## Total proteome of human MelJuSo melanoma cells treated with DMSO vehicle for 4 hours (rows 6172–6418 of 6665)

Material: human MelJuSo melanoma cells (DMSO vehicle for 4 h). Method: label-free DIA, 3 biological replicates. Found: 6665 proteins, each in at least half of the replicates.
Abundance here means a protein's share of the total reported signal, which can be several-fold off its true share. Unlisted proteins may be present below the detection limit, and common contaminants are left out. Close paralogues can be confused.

MBOAT2: 3.2 ppm; PKN3: 3.2 ppm; STARD5: 3.2 ppm; PARD6G: 3.2 ppm; TGM2: 3.2 ppm; USP38: 3.2 ppm; SH3D19: 3.1 ppm; IP6K1: 3.1 ppm; PPP1R12C: 3.1 ppm; PARD3: 3.1 ppm; EHD3: 3.1 ppm; NME3: 3.1 ppm; SPPL2B: 3.1 ppm.
CCDC174: 3.1 ppm; RREB1: 3.1 ppm; CEP350: 3.1 ppm; CYBC1: 3.1 ppm; NEXN: 3.1 ppm; NCOA3: 3.1 ppm; ZBTB33: 3 ppm; SIK2: 3 ppm; CEP290: 3 ppm; HDAC6: 3 ppm; CACNA2D1: 3 ppm; WHAMM: 3 ppm; SAMD4A: 3 ppm.
MAP3K6: 3 ppm; DNAAF2: 3 ppm; FURIN: 3 ppm; PUSL1: 3 ppm; SBF2: 3 ppm; SP110: 3 ppm; HSCB: 3 ppm; ATP8B2: 3 ppm; SDSL: 3 ppm; BLTP3A: 3 ppm; MAN2A2/MAN2A1: 3 ppm; AKAP10: 3 ppm; FOXC1: 2.9 ppm.
COQ10B: 2.9 ppm; DCP1B: 2.9 ppm; PLEKHM2: 2.9 ppm; SENP1: 2.9 ppm; CNNM4: 2.9 ppm; DHRS3: 2.9 ppm; CCNY: 2.9 ppm; DNAJB2: 2.9 ppm; LMCD1: 2.9 ppm; NBDY: 2.9 ppm; SS18L2: 2.9 ppm; INPP4A: 2.9 ppm; SMYD4: 2.9 ppm.
SLC17A5: 2.9 ppm; S100A2: 2.9 ppm; LIMK2: 2.9 ppm; NLRX1: 2.9 ppm; FAM169A: 2.9 ppm; MEGF10: 2.9 ppm; HIGD1A: 2.8 ppm; TMUB2: 2.8 ppm; ZNF654: 2.8 ppm; MTHFS: 2.8 ppm; CAMKK2: 2.8 ppm; RTKN: 2.8 ppm; ELP4: 2.8 ppm.
ABITRAM: 2.8 ppm; ALMS1: 2.8 ppm; BTG3: 2.8 ppm; BRSK2: 2.8 ppm; SNAPC2: 2.7 ppm; LRIF1: 2.7 ppm; PGAP4: 2.7 ppm; NAV1: 2.7 ppm; CRYM: 2.7 ppm; EP400P1: 2.7 ppm; SENP6: 2.7 ppm; CCDC82: 2.7 ppm; THAP3: 2.7 ppm.
SH3RF1: 2.7 ppm; NSUN4: 2.7 ppm; SRGAP1: 2.7 ppm; NPAT: 2.7 ppm; MRPL52: 2.7 ppm; PIGX: 2.7 ppm; LYST: 2.7 ppm; MARF1: 2.7 ppm; DDIT4: 2.7 ppm; NHLRC3: 2.7 ppm; NFX1: 2.7 ppm; CHEK2: 2.7 ppm; BTBD10: 2.7 ppm.
BOD1: 2.7 ppm; NLGN1: 2.7 ppm; BTBD9: 2.7 ppm; DGKZ: 2.7 ppm; APC: 2.7 ppm; STIM2: 2.6 ppm; SERPINB8: 2.6 ppm; MGAT4B: 2.6 ppm; CENPS: 2.6 ppm; LRFN3: 2.6 ppm; PRRX1: 2.6 ppm; SIRT5: 2.6 ppm; MTFR1: 2.6 ppm.
ATP7A: 2.6 ppm; SUSD6: 2.6 ppm; PCGF6: 2.6 ppm; ZNF512B: 2.6 ppm; PTPRM: 2.6 ppm; ATP6V0A4: 2.6 ppm; TWNK: 2.6 ppm; CTCF: 2.6 ppm; FGFR1OP2: 2.5 ppm; REL: 2.5 ppm; LRCH4: 2.5 ppm; MCM10: 2.5 ppm; CHCHD6: 2.5 ppm.
GPAM: 2.5 ppm; EME1: 2.5 ppm; CMIP: 2.5 ppm; ENGASE: 2.5 ppm; ATXN7L3: 2.5 ppm; PCNT: 2.5 ppm; ELF2: 2.5 ppm; STC2: 2.5 ppm; CDC7: 2.5 ppm; ANTXR2: 2.5 ppm; STX2: 2.5 ppm; CLIP4: 2.5 ppm; HMGXB3: 2.5 ppm.
SIMC1: 2.4 ppm; TENT4A: 2.4 ppm; WWP1: 2.4 ppm; TRIM41: 2.4 ppm; CCNL1: 2.4 ppm; MRTFA: 2.4 ppm; CCPG1: 2.4 ppm; PHF1: 2.4 ppm; ULK1: 2.4 ppm; EEF1AKMT2: 2.4 ppm; RAB3IL1: 2.4 ppm; KCTD2: 2.4 ppm; FZD9: 2.4 ppm.
TBC1D17: 2.4 ppm; ZFAND3: 2.4 ppm; ZNF217: 2.4 ppm; MSL2: 2.4 ppm; PHF12: 2.4 ppm; LDAF1: 2.3 ppm; ZNF511: 2.3 ppm; CCP110: 2.3 ppm; TYW1: 2.3 ppm; CCDC14: 2.3 ppm; ADNP2: 2.3 ppm; ZNF787: 2.3 ppm; KIAA1671: 2.3 ppm.
PDZD11: 2.3 ppm; TUSC3: 2.3 ppm; MSRB2: 2.3 ppm; DCAF10: 2.3 ppm; APLP1: 2.3 ppm; CENPI: 2.3 ppm; FBXO5: 2.3 ppm; KANSL3: 2.3 ppm; NMI: 2.3 ppm; PGGT1B: 2.3 ppm; TMBIM1: 2.3 ppm; CASP8AP2: 2.3 ppm; TTC21B: 2.3 ppm.
INPP5A: 2.3 ppm; RALB: 2.3 ppm; YBEY: 2.3 ppm; MVB12B: 2.2 ppm; TMCO4: 2.2 ppm; HLA-DOA: 2.2 ppm; ZHX3: 2.2 ppm; ZBED4: 2.2 ppm; PPP1R11: 2.2 ppm; MCC: 2.2 ppm; DUS1L: 2.2 ppm; SENP2: 2.2 ppm; SLC6A15: 2.2 ppm.
SLC4A1: 2.2 ppm; IFNAR1: 2.2 ppm; EN2: 2.2 ppm; TIMM17B: 2.2 ppm; E2F5: 2.2 ppm; TULP3: 2.1 ppm; APEX2: 2.1 ppm; VEZF1: 2.1 ppm; CABIN1: 2.1 ppm; ARB2A: 2.1 ppm; ARHGAP42: 2.1 ppm; GLRX2: 2.1 ppm; PTK7: 2.1 ppm.
ZBTB38: 2.1 ppm; MPLKIP: 2.1 ppm; BTRC: 2.1 ppm; TMEM131: 2.1 ppm; ZMAT3: 2.1 ppm; DDHD1: 2.1 ppm; DPP8: 2 ppm; AGPAT2: 2 ppm; SENP5: 2 ppm; CIBAR1: 2 ppm; PJA2: 2 ppm; ANKRD31: 2 ppm; ABTB1: 2 ppm.
TEP1: 2 ppm; HSPG2: 2 ppm; MARK1: 2 ppm; FBXL20: 2 ppm; RPUSD4: 2 ppm; EDNRB: 2 ppm; SP140L: 2 ppm; TSPY26P: 2 ppm; USP54: 1.9 ppm; PYURF: 1.9 ppm; NFAT5: 1.9 ppm; PNPLA4: 1.9 ppm; CUEDC1: 1.9 ppm.
EEF1AKMT1: 1.9 ppm; RGPD8/RGPD1/RGPD2/…: 1.9 ppm; WDR24: 1.9 ppm; NEK4: 1.9 ppm; LPCAT4: 1.9 ppm; UBOX5: 1.9 ppm; C19orf12: 1.9 ppm; SNAPC1: 1.9 ppm; SPRED1: 1.9 ppm; HDAC9: 1.9 ppm; TGIF1/TGIF2: 1.9 ppm; BLOC1S5: 1.9 ppm; VEZT: 1.9 ppm.
WDR59: 1.9 ppm; SLC39A9: 1.9 ppm; CENPO: 1.9 ppm; JARID2: 1.9 ppm; RAB11FIP2: 1.9 ppm; PIBF1: 1.9 ppm; MIB1: 1.9 ppm; SURF2: 1.9 ppm; MMP17: 1.9 ppm; DHDDS: 1.8 ppm; KIF3C: 1.8 ppm; PTCD2: 1.8 ppm; TUT4: 1.8 ppm.